Pcyt1 choline-phosphate cytidylyltransferase, Drosophila melanogaster

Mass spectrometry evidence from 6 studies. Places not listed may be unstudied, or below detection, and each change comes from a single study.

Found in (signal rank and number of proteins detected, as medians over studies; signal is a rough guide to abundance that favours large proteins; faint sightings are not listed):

- whole body; #1900 of 4300 (2 studies, 1200 to 2600)
- head; #2500 of 5100 (2 studies)
- larva; #2500 of 5000 (1 study)
- testis; #3700 of 5700 (1 study)

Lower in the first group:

- indirect flight muscles of adult Drosophila melanogaster | salm knockdown vs wild type | 1.8x (n=2)